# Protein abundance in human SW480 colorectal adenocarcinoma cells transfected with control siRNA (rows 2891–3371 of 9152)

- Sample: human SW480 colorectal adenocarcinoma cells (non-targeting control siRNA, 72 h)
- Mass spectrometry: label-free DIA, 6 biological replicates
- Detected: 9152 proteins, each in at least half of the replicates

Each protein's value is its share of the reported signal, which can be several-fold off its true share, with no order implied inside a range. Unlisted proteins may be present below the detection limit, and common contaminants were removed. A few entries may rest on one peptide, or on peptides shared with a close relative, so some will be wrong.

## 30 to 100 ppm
- AAGAB
- AATF
- ABAT
- ABHD12
- ABTB3
- ACBD3
- ADAM9
- ADIRF
- AFG2A
- AGRN
- AKAP1
- AKAP9
- ALG3
- ANKK1
- ANO6
- AP3M1
- APIP
- APOBEC3C
- APOE
- ARFGAP1
- ARFGAP2
- ARFGEF1
- ARHGAP35
- ARL5B
- ARPP19
- ASAH1
- ASB4
- ATG4B
- ATP2C1
- ATP6V1D
- ATP6V1F
- ATR
- AURKA
- B3GAT3
- BAZ1A
- BCL2L13
- BCS1L
- BPNT1
- BRCC3
- BUD13
- C12orf57
- C2orf49
- C9orf78
- CCDC25
- CCDC50
- CCNB2
- CDC42BPA
- CDK5RAP3
- CDK7
- CDKN2AIP
- CEP131
- CEP76
- CEPT1
- CFAP20
- CFAP298
- CFDP1
- CFL2
- CHD8
- CHKA
- CHMP3
- CHP1
- CHTOP
- CIAO2A
- CISD1
- CLDN7
- CLMN
- CLP1
- CMSS1
- CNOT6L
- CNOT9
- COA6
- COMMD10
- CPSF2
- CREB1
- CRMP1
- CRTAP
- CRYZ
- CSNK1E
- CTR9
- CTSS
- CWC22
- CWF19L2
- DAGLB
- DAP
- DBR1
- DCAF1
- DCTN4
- DENND10
- DENR
- DERA
- DHRS4
- DHRS7
- DHX57
- DIAPH3
- DIMT1
- DMXL2
- DNM1
- DNTTIP2
- DOHH
- DPM3
- DRAP1
- DUS3L
- DUSP23
- ECD
- ECT2
- EEA1
- EFL1
- EIF2AK4
- EMC2
- EMC3
- EMC7
- ENTPD8
- ENY2
- EPB41
- EPB41L5
- EPHB4
- ERBIN
- ERCC6L
- ERGIC3
- ERMP1
- ERVK3-1
- ETV3
- EXOC3
- FABP3
- FADD
- FAM111B
- FAM89B
- FANCI
- FAR1
- FARP1
- FASTKD5
- FBXL18
- FBXL8
- FCGRT
- FERMT1
- FKBP2
- FLNC
- FMNL2
- FMR1
- FNBP4
- FTSJ1
- FUCA2
- FXN
- GABARAPL1
- GADD45GIP1
- GALNT6
- GCHFR
- GDA
- GIGYF2
- GINS3
- GLA
- GLTP
- GLYR1
- GNA13
- GNG5
- GOLGA2
- GPATCH8
- GPRC5C
- GRK2
- GSK3A
- GSK3B
- GSPT2
- HAX1
- HDAC6
- HEBP2
- HMGA2
- HOXC8
- HSPA1L
- IAH1
- ID1
- IER3IP1
- IFT27
- IMUP
- INTS10
- INTS13
- INTS5
- ITPR3
- JMJD7
- KANSL3
- KEAP1
- KIAA0319L
- KPNA7
- KRAS
- LAMB1
- LCMT1
- LDAH
- LEMD2
- LGALS8
- LPP
- LRRFIP2
- LSM5
- LTV1
- MAGOH
- MAIP1
- MAP1S
- MAP7
- MBOAT7
- MEA1
- MECP2
- MED1
- MED13L
- MED14
- MEN1
- METTL16
- MFN2
- MGME1
- MICOS13
- MMGT1
- MND1
- MOB4
- MPC2
- MPG
- MPST
- MRPL10
- MRPL2
- MRPL28
- MRPL33
- MRPL34
- MRPL44
- MRPL48
- MRPL49
- MRPS10
- MRPS35
- MT-CO1
- MT-ND1
- MT-ND5
- MT2A
- MTMR9
- MTOR
- MTX2
- NBN
- NCAPD3
- NCAPG2
- NDC1
- NDUFS6
- NEDD4L
- NEMF
- NEU1
- NF2
- NFIC
- NFKBIB
- NKTR
- NMI
- NOP9
- NOXO1
- NPC1
- NPEPL1
- NRBP1
- NSA2
- NUB1
- NUBP1
- NUDT1
- NUDT15
- NUF2
- NUP58
- NUSAP1
- OCIAD2
- OPHN1
- ORC3
- ORC5
- ORMDL1
- OSBPL2
- OSBPL8
- OTUD6B
- PADI3
- PAK4
- PALS1
- PARL
- PCCB
- PDCL
- PDPR
- PDRG1
- PEF1
- PEX19
- PGGT1B
- PHF12
- PHF8
- PIDD1
- PIGT
- PIK3R4
- PKN2
- PLCG1
- PLXNB2
- PNMA1
- POLB
- POLE4
- POLR1A
- POLR1D
- POLR2C
- POLR2H
- POLR2J2/POLR2J3
- POTEJ
- PPA2
- PPIL3
- PPM1A
- PPM1B
- PPP1R18
- PPP3CB
- PPWD1
- PRAF2
- PRKAA1
- PRKAG1
- PROCR
- PRP4K
- PRPF38A
- PTDSS1
- PTGFRN
- PTK2
- PTK7
- PTPN12
- PTPN6
- PUM2
- PWP1
- PYM1
- QTRT2
- RAB20
- RAB22A
- RABAC1
- RABGAP1
- RABGGTB
- RABIF
- RAP2B
- RASAL1
- RBBP5
- RBFOX2
- RBM15B
- RBM22
- RBM26
- RBM34
- RBM4
- RBMS1
- RBP7
- RCC1L
- RCL1
- RCOR1
- RDH14
- RFC1
- RFT1
- RMC1
- RNF114
- RNF181
- RNF20
- RPP40
- RPRD1A
- RPRD2
- RPS6KA1
- RPS6KB1
- RRAS2
- RSBN1L
- RUFY1
- RUNX1
- SCAMP1
- SCAMP4
- SCARB2
- SCRN2
- SCYL2
- SDAD1
- SDF2L1
- SDHC
- SEC62
- SELENBP1
- SENP3
- SEPTIN8
- SH2D4A
- SH3BP4
- SH3GLB1
- SLC12A2
- SLC12A4
- SLC25A15
- SLC25A40
- SLC29A1
- SLC35D2
- SLC44A1
- SLC4A1AP
- SLC6A6
- SLC7A1
- SLK
- SMARCC2
- SMG9
- SMYD5
- SNRPE
- SNX4
- SPAG7
- SRPK1
- SSH3
- STIL
- STK10
- STRN
- STRN3
- STX19
- STX8
- SUPV3L1
- SURF2
- SYK
- SYMPK
- SYNE2
- SYNJ2BP
- TACC1
- TACC3
- TAF1B
- TAP1
- TAP2
- TASOR
- TATDN1
- TBC1D15
- TBC1D4
- TCEAL4
- TERF2IP
- TEX10
- TEX264
- TFB2M
- TFCP2
- TFIP11
- TGOLN2
- THOC5
- TKTL1
- TKTL2
- TLE3
- TMEM11
- TMEM30A
- TMEM45B
- TMEM87A
- TMF1
- TMT1B
- TNFAIP2
- TOLLIP
- TOM1L1
- TOP1MT
- TP53BP2
- TPRKB
- TRAPPC4
- TRIP10
- TRMT1L
- TSG101
- TSNAX
- TTC4
- TUSC2
- TXNRD2
- UBAC1
- UBE2H
- UBE3C
- UBE4B
- UBR7
- UBXN4
- UQCC1
- UQCRFS1
- USP15
- USP16
- USP19
- VAMP7
- VCPIP1
- VIRMA
- VPS11
- VPS13D
- VPS25
- VPS33A
- VPS36
- VPS4A
- VTI1B
- WASH3P/WASH2P
- WBP2
- WDHD1
- WDR33
- WDR46
- WDR55
- WDR74
- WDR81
- WIZ
- WLS
- XAB2
- XPO4
- XRN1
- YBX2
- YIPF4
- YTHDC1
- YTHDF2
- ZC2HC1A
- ZFC3H1
- ZMYND8
- ZNF326
- ZNF638